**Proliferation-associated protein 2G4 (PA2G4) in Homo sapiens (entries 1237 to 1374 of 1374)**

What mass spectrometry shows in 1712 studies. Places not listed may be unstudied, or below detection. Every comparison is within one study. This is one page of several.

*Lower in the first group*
* chronic heat stress 39 °C for 4 days vs 37 °C, Hsp90β knockout, in human HEK293T cells: 1.6× (n=3)
* day 12 of hepatogenic differentiation vs day 0 undifferentiated, in human induced pluripotent stem cells undergoing hepatogenic differentiation: 3.3× (n=4)
* day 12 of HC3X differentiation vs day 0 undifferentiated, in human induced pluripotent stem cells undergoing hepatogenic differentiation: 3.7× (n=4)
* day 20 of HC3X differentiation vs day 0 undifferentiated, in human induced pluripotent stem cells undergoing hepatogenic differentiation: 4.3× (n=4)
* MG132 (from 2 h after infection) vs no MG132, in vaccinia virus infection at 12 h, in human HFFF-TERT fibroblasts: 1.3× (n=3)
* ATRA (10 µM, 72 h) vs no ATRA, wild type, in human HL-60 cells: 1.6× (n=2)
* miR-940 overexpression vs control pre-miR transfection, in human HT-1080 fibrosarcoma cells: 2× (n=4)
* ionizing radiation-induced senescence vs proliferating cells, in human hTERT RPE-1 retinal pigment epithelial cells: 1.7× (n=4)
* poliovirus (3 h) vs mock, in polysomes isolated from human Huh7 cells: 2.9× (n=3)
* poliovirus (4 h) vs mock, in polysomes isolated from human Huh7 cells: 2.2× (n=3)
* induced hepatocytes vs iPSCs, both control, in induced hepatocytes differentiated from human iPSCs in culture vs human induced pluripotent stem cells: 1.7× (n=5)
* Ngn2-induced neurons (18 days) vs hiPSCs, in human hiPSC-derived Ngn2-induced neurons vs human hiPSCs: 1.9× (n=2)
* day 12 vs day 0 of neuronal differentiation, in H9 human embryonic stem cells differentiating into induced neurons by NGN2 induction: 1.5× (n=2)
* 9 days of differentiation vs undifferentiated iPSCs, in human iPSC-derived NGN2-induced glial-free excitatory neurons (igNeurons) differentiated from iPSCs: 2.1× (n=3)
* day 40 neurons vs undifferentiated iPSCs, in human iPSC-derived NGN2-induced glial-free excitatory neurons (igNeurons) differentiated from iPSCs: 2.5× (n=3)
* day 7 of neuronal induction vs undifferentiated iPSCs, in human iPSC-derived cells carrying doxycycline-inducible NGN2, cultured feeder-free: 1.6× (n=3)
* day 14 of neuronal induction vs undifferentiated iPSCs, in human iPSC-derived cells carrying doxycycline-inducible NGN2, cultured feeder-free: 1.8× (n=3)
* pro-fibrotic conditions (no bFGF, higher seeding density) vs control (bFGF), in decellularized extracellular matrix deposited by iPSC-derived cardiac fibroblasts: 2.3× (n=3)
* day 60 vs day 5 of maturation, cTnC D65A mutant, in human iPSC-derived cardiomyocytes: 2.2× (n=3)
* day 17 of differentiation vs day 0, in human induced pluripotent stem cells differentiated into keratinocytes in culture: 1.6× (n=5)
* day 7 of neuronal differentiation vs undifferentiated iPSCs, in human KOLF2.1J iPSCs differentiated into neurons in culture: 1.8× (n=5)
* day 10 of neuronal differentiation vs undifferentiated iPSCs, in human KOLF2.1J iPSCs differentiated into neurons in culture: 1.9× (n=5)
* day 14 of neuronal differentiation vs undifferentiated iPSCs, in human KOLF2.1J iPSCs differentiated into neurons in culture: 2× (n=5)
* day 21 of neuronal differentiation vs undifferentiated iPSCs, in human KOLF2.1J iPSCs differentiated into neurons in culture: 2× (n=5)
* day 28 of neuronal differentiation vs undifferentiated iPSCs, in human KOLF2.1J iPSCs differentiated into neurons in culture: 2× (n=5)
* day 5 vs day 0 of doxycycline-induced NGN3 differentiation, in human NGN3-inducible iPSC-derived neurons (NGN3m line) differentiated in culture: 1.6× (n=3)
* day 5 vs day 3 of doxycycline-induced NGN3 differentiation, in human NGN3-inducible iPSC-derived neurons (NGN3m line) differentiated in culture: 2.2× (n=3)
* day 7 of differentiation vs day 0 iPSCs, in human Ff-I01 iPSCs differentiated into hepatocyte-like cells in 2D culture: 2× (n=3)
* day 9 of differentiation vs day 0 iPSCs, in human Ff-I01 iPSCs differentiated into hepatocyte-like cells in 2D culture: 1.7× (n=3)
* day 11 of differentiation vs day 0 iPSCs, in human Ff-I01 iPSCs differentiated into hepatocyte-like cells in 2D culture: 2× (n=3)
* day 13 of differentiation vs day 0 iPSCs, in human Ff-I01 iPSCs differentiated into hepatocyte-like cells in 2D culture: 2.7× (n=3); this study has 2 more such comparisons
* 100 nM CG-428 (2 h) vs DMSO, in human KM-12 colorectal cancer cells: 1.6× (n=3)
* day 15 of differentiation vs day 0, wild type, in human LUHMES cells differentiated towards neurons in culture: 2.6× (n=3)
* M1 macrophages vs monocytes, in monocyte-derived myeloid cells from healthy human blood donors vs monocytes from healthy human blood donors: 1.7× (n=3)
* TGF-β1 (10 days) vs untreated, in human MCF10A cells: 1.4× (n=2)
* palbociclib (7 days) vs DMSO, in serum-containing medium, in human MDA-MB-231 breast cancer cells: 2.1× (n=2)
* palbociclib (7 days) vs DMSO, serum-free medium for the last 24 h, in human MDA-MB-231 breast cancer cells: 1.5× (n=3)
* MDA-MB-231 triple-negative breast cancer cells vs non-tumorigenic MCF-10A cells, in human MDA-MB-231 breast cancer cells vs human MCF-10A breast epithelial cells: 1.6× (n=9)
* crenolanib vs PDGFB, in conditioned medium of human pancreatic stellate cells: 1.8× (n=3)
* PC3 prostate cancer cells vs benign RWPE-1 cells, both in MEM, in human PC3 prostate cancer cells vs human RWPE-1 benign prostate epithelial cells: 2.6× (n=3)
* erythrocytes vs circulating reticulocytes, in human erythrocytes isolated from peripheral blood vs human circulating reticulocytes isolated from peripheral blood: 1.9× (n=4)
* day 3 vs day 0 of neuronal induction, 2D culture, in human ReNcell neural stem cells differentiated into neurons: 1.6× (n=2)
* day 8 vs day 0 of neuronal induction, 2D culture, in human ReNcell neural stem cells differentiated into neurons: 2.1× (n=2)
* day 18 vs day 0 of neuronal induction, 2D culture, in human ReNcell neural stem cells differentiated into neurons: 2.2× (n=2)
* day 3 vs day 0 of neuronal induction, 3D culture, in human ReNcell neural stem cells differentiated into neurons: 1.4× (n=2); this study has 2 more such comparisons
* differentiated vs undifferentiated, wild type, in human SH-SY5Y neuroblastoma cells: 1.9× (n=3)
* oxaliplatin vs untreated, both with scramble siRNA, in human SW620 colorectal cancer cells: 1.6× (n=3)
* oxaliplatin vs untreated, both with OGT knockdown, in human SW620 colorectal cancer cells: 1.7× (n=3)
* Sertoli cell only syndrome vs obstructive azoospermia with normal spermatogenesis, in formalin-fixed paraffin-embedded testis biopsies from men with azoospermia: 1.5× (n=9)
* TNF plus cycloheximide (4 h) vs before treatment, in culture supernatant of human THP-1 cells: 2.2× (n=4)
* TNF plus cycloheximide (24 h) vs before treatment, in culture supernatant of human THP-1 cells: 3.1× (n=4)
* PMA-differentiated M0 macrophages vs undifferentiated THP-1 monocytes, in PMA-differentiated human THP-1 macrophages vs human THP-1 cells: 2.1× (n=3)
* U266 EVs vs MM.1s EVs, in extracellular vesicles from human U266 multiple myeloma cells vs extracellular vesicles from human MM.1s multiple myeloma cells: 1.9× (n=3)
* stage T2-T3 grade 3 vs stage Ta grade 1 tumours, in urothelial bladder cancer tissue from patients: 1.6× (n=6)
* TA shRNA knockdown vs wild type (10 days), in human WaGa Merkel cell carcinoma cells: 1.6× (n=3)

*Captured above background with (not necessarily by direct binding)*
* FLAG-AK2 pull-down vs empty vector pull-down, both SDA crosslinked in cells, in anti-FLAG pull-downs from human 293 cells transfected with FLAG-AK2 vs anti-FLAG pull-downs from human 293 cells transfected with empty vector: 2.1× (n=3)
* Nsp1 pull-down vs control pull-down, in affinity purifications from human cells expressing SARS-CoV-2 Nsp1: 6.3× (n=3)
* 10 µM EdU vs no EdU, in EdU-labelled chromatin pull-downs from human cultured cells: quantified only in 10 µM EdU (n=3)
* 1 µM EdU vs no EdU, in EdU-labelled chromatin pull-downs from human cultured cells: quantified only in 1 µM EdU (n=3)
* FLAG-TurboID-UPF1 vs FLAG-TurboID alone, in wild-type cells, in streptavidin pull-downs of biotinylated proteins from human Flp-In T-REx 293 cells expressing FLAG-TurboID constructs: quantified only in UPF1 WT (n=3)
* HUWE1 pull-down vs IgG control, parental cells, in immunoprecipitates from parental human HCT116 cells: 2.5× (n=3)
* HUWE1 pull-down vs IgG control, HUWE1-WT cells, in immunoprecipitates from human HCT116 cells with the wild-type HUWE1 cysteine re-introduced at the endogenous locus: 2.4× (n=3)
* RNase H digestion of 28S rRNA vs no RNase H, in UV-crosslinked human HCT116 cells, RNA-crosslinked proteins released by targeted RNase H digestion: 3.9× (n=5)
* RNase H digestion of full-length 45S rRNA vs no RNase H, in UV-crosslinked human HCT116 cells, RNA-crosslinked proteins released by targeted RNase H digestion: 3.7× (n=4)
* GFP-Arx1 pull-down vs untagged control, in anti-GFP pull-downs from human HCT116 cells: 14× (n=3)
* ZCCHC4-GFP pull-down vs GFP alone, in anti-GFP pull-downs from human HEK293 cells expressing ZCCHC4-GFP vs anti-GFP pull-downs from human HEK293 cells expressing GFP: 2.9× (n=6)
* BirA*-FLAG-HDLBP induced (doxycycline) vs uninduced, both with biotin, in streptavidin pull-downs of biotinylated proteins from human HEK293 Flp-In T-REx cells carrying BirA*-FLAG-HDLBP: quantified only in HDLBP BioID (n=2)
* wild-type FUBI-eS30-StHA pull-down vs HASt-GFP pull-down, in StrepTactin pull-downs from human HEK293 Flp-In T-REx cells: quantified only in FUBI-eS30 WT (n=3)
* G73,74A FUBI-eS30-StHA pull-down vs HASt-GFP pull-down, in StrepTactin pull-downs from human HEK293 Flp-In T-REx cells: quantified only in G73,74A mutant (n=3)
* G74V FUBI-eS30-StHA pull-down vs HASt-GFP pull-down, in StrepTactin pull-downs from human HEK293 Flp-In T-REx cells: quantified only in G74V mutant (n=3)
* AGT-Mi-expressing cells vs untransfected cells, anti-AGT pull-down, in anti-AGT immunoprecipitates from human HEK293 cells: 2.4× (n=3)
* AMP-Rlig1 pull-down vs bead control, unstressed cells, in pull-downs with recombinant AMP-Rlig1 from lysates of human HEK293 Rlig1-knockout cells vs pull-downs with beads alone from lysates of human HEK293 Rlig1-knockout cells: 44× (n=3)
* K57A-Rlig1 pull-down vs bead control, unstressed cells, in pull-downs with recombinant K57A-Rlig1 from lysates of human HEK293 Rlig1-knockout cells vs pull-downs with beads alone from lysates of human HEK293 Rlig1-knockout cells: 7.4× (n=3)
* AMP-Rlig1 pull-down vs bead control, menadione-treated cells, in pull-downs with recombinant AMP-Rlig1 from lysates of human HEK293 Rlig1-knockout cells vs pull-downs with beads alone from lysates of human HEK293 Rlig1-knockout cells: 14× (n=3)
* K57A-Rlig1 pull-down vs bead control, menadione-treated cells, in pull-downs with recombinant K57A-Rlig1 from lysates of human HEK293 Rlig1-knockout cells vs pull-downs with beads alone from lysates of human HEK293 Rlig1-knockout cells: 3.6× (n=3)
* HA-CCDC127 pull-down vs mock, both in FAM136A knockout cells, in anti-HA immunoprecipitates from human HEK293 Flp-In T-REx FAM136A knockout cells grown on glucose: 2× (n=4)
* anti-HA DICER IP vs anti-MYC control IP, both mock-infected, in immunoprecipitates from Dicer-knockout HEK293T cells stably expressing FLAG-HA-tagged human DICER: 8.8× (n=3, technical repeats)
* StrepII-GIGYF2 pull-down vs mock transfection beads, in StrepII pull-downs from human HEK293T cells: 35× (n=3)
* StrepII-GIGYF2 pull-down from spliceostatin A-treated cells vs mock transfection beads, in StrepII pull-downs from human HEK293T cells: 24× (n=3)
* AIFM1-HA pull-down vs mock, in anti-HA pull-downs from human HEK293T AIFM1 knockout cells: 3.3× (n=4)
* FLAG-BAD pull-down vs empty vector pull-down, in anti-FLAG pull-downs from human HKE3 colon cancer cells: 4.2× (n=6)
* EVI1 pull-down vs IgG control, in anti-EVI1 RIME pull-downs from human HNT34 cells: 8.7× (n=2)
* TLR7 probe vs IgG control, in streptavidin pull-downs of cell-surface proximity-labelled human MEL562 melanoma cells: 13× (n=3)
* mouse anti-ITM2B pull-down vs mouse IgG control, in anti-ITM2B immunoprecipitates from post-mortem human retina: 9.1× (n=3, technical repeats)

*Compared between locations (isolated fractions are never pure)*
* embryonal carcinoma cells vs foreskin fibroblasts, in Homo sapiens: 2.1× higher (n=3)
* late vs early endosomes, infected without amphotericin B, in Homo sapiens A549 cells: 1.6× lower (n=3)
* primary adipocytes vs stromal vascular fraction, in Homo sapiens: 1.6× lower (n=7)
* heparin cation exchange peak vs protein extract, in guanidine-HCl extracts of thoracic aortic aneurysm tissue from patients: 3.1× higher (n=4)
* nucleus vs cytosol, resting cells, in Homo sapiens CD4+ T cells: 2.9× lower (n=3)
* membrane/organelle fraction vs cytosol, resting cells, in Homo sapiens CD4+ T cells: 1.7× lower (n=3)
* isolated cerebral vessels vs bulk cortical tissue, in cortical brain tissue of healthy adult humans: 2.2× lower (n=4)
* nucleus vs cytoplasm in mock-infected cells, in Homo sapiens cultured cells: 1.7× higher (n=4)
* supermeres vs extracellular vesicle pellet, 2D culture, in conditioned medium of human DiFi colorectal cancer cells: 2.3× higher (n=3)
* embryonic stem cells vs foreskin fibroblasts, in Homo sapiens: 1.5× higher (n=3)
* fibroblastic foci vs IPF alveoli, in laser-capture microdissected formalin-fixed lung tissue from humans: 1.6× higher (n=12)
* nuclear vs cytoplasmic fraction, mock-infected, in Homo sapiens foreskin fibroblasts: 4.5× lower (n=3)
* tumor cell regions vs cancer-associated fibroblast regions, in Homo sapiens: 1.6× higher (n=3)
* HBMEC/ciB vs hCMEC/D3 plasma membrane, in Homo sapiens plasma membrane: 1.5× higher (n=3)
* nuclear fraction vs cytoplasmic fraction, in Homo sapiens HEK293F cells: 6.9× lower (n=4)
* HT-29 cells vs iPSCs, in Homo sapiens: 1.6× higher (n=3)
* 100,000 g pellet vs 10,000 g pellet, in extracellular vesicles from conditioned medium of human Jurkat cells: 1.6× lower (n=3)
* KURAMOCHI vs OVSAHO cells, in Homo sapiens: 1.8× lower (n=6)
* KURAMOCHI vs CAOV3 cells, in Homo sapiens: 1.7× lower (n=6)
* liver sinusoidal endothelial cells vs hepatocytes, in Homo sapiens: 1.9× higher (n=3)
* islets vs exocrine tissue, non-pregnant, in Homo sapiens: 1.9× lower (n=6)
* stroma vs tumor epithelium, in Homo sapiens: 1.8× lower (n=15)
* red blood cells vs dermal interstitial fluid, in Homo sapiens: 7.3× higher (n=5)
* RKO cells vs iPSCs, in Homo sapiens: 2.3× higher (n=3)
* small extracellular vesicles vs cell lysate, in human SW480 colorectal cancer cells: 13× lower (n=3)
* large extracellular vesicles vs cell lysate, in human SW480 colorectal cancer cells: 7.9× lower (n=3)
* small membrane-bound remnants vs cell lysate, in human SW480 colorectal cancer cells: 2.5× lower (n=3)
* small extracellular vesicles vs cell lysate, in human SW620 colorectal cancer cells: 31× lower (n=3)
* large extracellular vesicles vs cell lysate, in human SW620 colorectal cancer cells: 4× lower (n=3)
* small membrane-bound remnants vs cell lysate, in human SW620 colorectal cancer cells: 1.5× lower (n=3)
* extracellular vesicles vs whole cell lysate, in Homo sapiens trophectoderm stem cells: 1.7× lower (n=6)

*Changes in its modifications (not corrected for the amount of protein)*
* K20 acetylation (Q9UQ80): HDAC3 knockout with catalytically inactive HDAC3 vs wild type, in human HAP1 cells: 1.7× lower (n=3)
* K210 acetylation (Q9UQ80): HDAC3 knockout with catalytically inactive HDAC3 vs wild type, in human HAP1 cells: 1.5× lower (n=3)
* K22 acetylation (Q9UQ80): HDAC3 knockout with catalytically inactive HDAC3 vs wild type, in human HAP1 cells: 1.4× lower (n=3)
* K287 acetylation (Q9UQ80): HDAC3 knockout with catalytically inactive HDAC3 vs wild type, in human HAP1 cells: 1.5× lower (n=3)
* S2 phosphorylation (Q9UQ80): advanced heart failure vs non-failing control, in left ventricle myocardium of adult humans: 1.5× higher (n=8)
* S2 phosphorylation (Q9UQ80): okadaic acid vs untreated, in human retinal pigment epithelial cells: 1.5× lower (n=3)
* S2 phosphorylation (Q9UQ80): MRTX1257 (72 h) vs DMSO, in human SW837 colorectal cancer cells: 2.4× lower (n=4)
* S361 phosphorylation (Q9UQ80): vvDD-IL2 vaccinia virus infection vs mock, in human PANC-1 pancreatic carcinoma cells: 1.5× lower (n=4)
* S361 phosphorylation (Q9UQ80): USP7 inhibitor (4 h) vs untreated, in human retinal pigment epithelial cells: 1.6× higher (n=2)
* S361 phosphorylation (Q9UQ80): DYRK1B-SFB overexpression (doxycycline, 36 h) vs DYRK1B control line, in human RPE1 epithelial cells: 1.3× lower (n=2)
* S361 phosphorylation (Q9UQ80): DYRK1A(WT)-SFB overexpression vs parental, in human RPE-1 retinal pigment epithelial cells: 1.6× lower (n=4)
* S361 phosphorylation (Q9UQ80): kinase-dead DYRK1A(K188R)-SFB vs wild-type DYRK1A-SFB overexpression, in human RPE-1 retinal pigment epithelial cells: 1.6× higher (n=4)
* S361 phosphorylation (Q9UQ80): 8 days vs 0 min of differentiation, in human pluripotent stem cells differentiating into cerebral organoids: 1.5× lower (n=4)
* S361 phosphorylation (Q9UQ80): LB-100 (4 µM, 12 h) vs untreated, in human SW-480 colorectal adenocarcinoma cells: 2.1× higher (n=4)
* S363 phosphorylation (Q9UQ80): 30 min anti-IgM stimulation vs unstimulated, both with DMSO solvent, in human BL-2 Burkitt lymphoma cells: 2.8× higher (n=2)
* T11 phosphorylation (Q9UQ80): vvDD-IL2 vaccinia virus infection vs mock, in human PANC-1 pancreatic carcinoma cells: 1.4× higher (n=4)
* T377 phosphorylation (Q9UQ80): vvDD-IL2 vaccinia virus infection vs mock, in human PANC-1 pancreatic carcinoma cells: 1.5× higher (n=4)
* T386 phosphorylation (Q9UQ80): doxycycline-induced KRAS G12D vs vehicle, in human iPSC-derived alveolar epithelial type 2 cells carrying doxycycline-inducible KRAS G12D: 1.5× lower (n=4)
* T386 phosphorylation (Q9UQ80): vvDD-IL2 vaccinia virus infection vs mock, in human PANC-1 pancreatic carcinoma cells: 1.5× higher (n=4)
* T386 phosphorylation (Q9UQ80): USP7 inhibitor (2 h) vs untreated, in human retinal pigment epithelial cells: 1.4× higher (n=3)
* T386 phosphorylation (Q9UQ80): 8 days vs 0 min of differentiation, in human pluripotent stem cells differentiating into cerebral organoids: 1.5× lower (n=4)
* T386 phosphorylation (Q9UQ80): TNF plus Smac mimetic plus IDN-6556 vs TNF plus Smac mimetic (3 h), in human U937 cells (control clones): 20× lower (n=7)
* Y255 phosphorylation (Q9UQ80): Src expression vs mock, in human SW620 colon cancer cells transduced with retroviral vectors: 31× higher (n=2)